ZSCAN20, Zinc finger and SCAN domain-containing protein 20 in Homo sapiens

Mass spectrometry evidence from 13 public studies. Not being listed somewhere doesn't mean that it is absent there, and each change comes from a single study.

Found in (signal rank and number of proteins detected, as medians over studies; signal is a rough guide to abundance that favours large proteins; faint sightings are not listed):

germinal vesicle oocytes — rank 4000 of 6000 (1 study)
A673 cells — rank 4200 of 6300 (1 study)
D283 Med cells — rank 5400 of 9600 (1 study)

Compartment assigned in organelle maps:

nucleus — NCI-H1568 cells, NCI-H1975 cells, NCI-H2009 cells

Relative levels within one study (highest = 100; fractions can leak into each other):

HCC1569 cells 100, BT-549 cells 67, HCC70 cells 57, HCC1187 cells 53, down to LCC2 cells 42
HCC2157 cells 100, MDA-MB-453 cells 69, MDA-MB-468 cells 52, HCC1599 cells 52, down to HCC1937 cells 33
ALL-PO cells 100, HPB-ALL cells 72, COG-LL-332h cells 67, RPMI-8402 cells 66, down to MOLT-16 cells 13

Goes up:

cultured human cells (FamC set); Torin plus CK2 inhibitor vs Torin alone: 1.6x (n=4)
H9 human embryonic stem cells differentiating into induced neurons by NGN2 induction; day 1 vs day 0 of neuronal differentiation: 1.9x (n=2)
H9 human embryonic stem cells differentiating into induced neurons by NGN2 induction; day 2 vs day 0 of neuronal differentiation: 2.4x (n=2)
H9 human embryonic stem cells differentiating into induced neurons by NGN2 induction; day 4 vs day 0 of neuronal differentiation: 3.3x (n=2)
H9 human embryonic stem cells differentiating into induced neurons by NGN2 induction; day 6 vs day 0 of neuronal differentiation: 2.9x (n=2); this study has 3 more such comparisons
human Ff-I01 iPSCs differentiated into hepatocyte-like cells in 2D culture; day 7 of differentiation vs day 0 iPSCs: 1.8x (n=3)
human Ff-I01 iPSCs differentiated into hepatocyte-like cells in 2D culture; day 9 of differentiation vs day 0 iPSCs: 2.1x (n=3)
human Ff-I01 iPSCs differentiated into hepatocyte-like cells in 2D culture; day 11 of differentiation vs day 0 iPSCs: 2.1x (n=3)
early-stage non-small cell lung cancer tumours; large cell neuroendocrine carcinoma vs adenocarcinoma: 1.4x (n=10)

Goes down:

human HEK293 wild-type cells; hypoxia (1% O2, 1 week) vs normoxia (21% O2): quantified only in Normoxia (n=3)
proliferative early-passage human IMR90 lung fibroblasts; DMAG-17 (3 days) vs untreated: quantified only in untreated (n=3)
human IMR90 lung fibroblasts; replicative senescence vs proliferative: 1.6x (n=4)